# Elmo2 (Engulfment and cell motility 2) in Rattus norvegicus

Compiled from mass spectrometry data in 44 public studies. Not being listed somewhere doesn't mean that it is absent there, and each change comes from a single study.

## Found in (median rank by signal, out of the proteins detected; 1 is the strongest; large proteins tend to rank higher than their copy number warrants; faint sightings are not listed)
  NR8383 cells | #670 of 6000 (1 study)
  hippocampus | #1200 of 4400 (9 studies, middle half 810 to 1400)
  PC12 cells | #1100 of 3900 (1 study)
  medial prefrontal cortex | #1300 of 4500 (1 study)
  cerebellum molecular layer | #1600 of 5100 (1 study)
  astrocytes | #1500 of 3700 (1 study)
  glomerulus | #2000 of 6200 (1 study)
  neurointermediate lobe of pituitary | #2200 of 7400 (2 studies, 2200 to 2300)
  lung | #2400 of 7600 (2 studies, 1800 to 3000)
  cerebellar white matter | #1900 of 4900 (1 study)
  cortical neurons | #2100 of 4700 (1 study)
  frontal cortex | #2400 of 5800 (2 studies, 1700 to 3100)
  thymus | #2100 of 3800 (1 study)
  R28 cells | #2300 of 4200 (1 study)
  medial amygdala | #2400 of 4500 (1 study)
  trigeminal ganglion | #2600 of 4800 (1 study)
  INS-1 cells | #2600 of 5000 (1 study)
  nucleus accumbens | #3000 of 5900 (2 studies, 2900 to 3000)
  cardiomyocytes | #2900 of 5500 (1 study)
  prostate | #2400 of 3900 (1 study)
  kidney | #3400 of 7600 (2 studies, 2500 to 4400)
  heart | #3400 of 6400 (3 studies, 3000 to 4200)
  cultured neuronal cells | #3500 of 6300 (1 study)
  spinal cord | #3700 of 6900 (2 studies, 3600 to 3800)
  kidney tubules | #3500 of 5900 (1 study)
  primitive heart tube | #4200 of 7100 (1 study)
  heart primordium | #4400 of 7200 (1 study)
  INS-1E cells | #5300 of 10000 (1 study)
  bone marrow mesenchymal stromal cells | #5100 of 7300 (1 study)

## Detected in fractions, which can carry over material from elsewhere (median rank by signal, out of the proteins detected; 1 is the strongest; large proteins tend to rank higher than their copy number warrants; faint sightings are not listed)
  hippocampus, synaptoneurosomes | #600 of 3800 (1 study)
  brain, synaptic vesicles | #760 of 3200 (1 study)
  frontal cortex, synaptosomes | #1600 of 6700 (1 study)

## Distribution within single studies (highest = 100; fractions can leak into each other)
  fractions of INS-1E cells: cytoplasm 100, whole 44, membranes 15, nucleus 10

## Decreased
  angiotumoroids of primary rat breast tumor cells co-cultured with adipose-derived microvascular fragments in low-attachment culture vs spheroids of primary rat breast tumor cells grown in low-attachment culture | angiotumoroid (tumor cells plus microvascular fragments) vs tumor cell spheroid | 1.8-fold (n=4)
  rat INS-1E insulinoma cells | thapsigargin 200 nM (16 h) vs untreated | 1.4-fold (n=2)
  rat INS-1E insulinoma cells | thapsigargin 200 nM (24 h) vs untreated | 1.3-fold (n=2)

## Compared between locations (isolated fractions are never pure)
  Rattus norvegicus brain | synaptic vesicle fraction vs synaptosome fraction | 2.6-fold lower (n=3)
  Rattus norvegicus INS-1E cells | cytoplasm vs total lysate | 1.8-fold higher (n=3)
  Rattus norvegicus INS-1E cells | membrane fraction vs total lysate | 3.6-fold lower (n=3)
  Rattus norvegicus | tubules vs glomeruli, after ex vivo perifusion | 4.6-fold lower (n=3)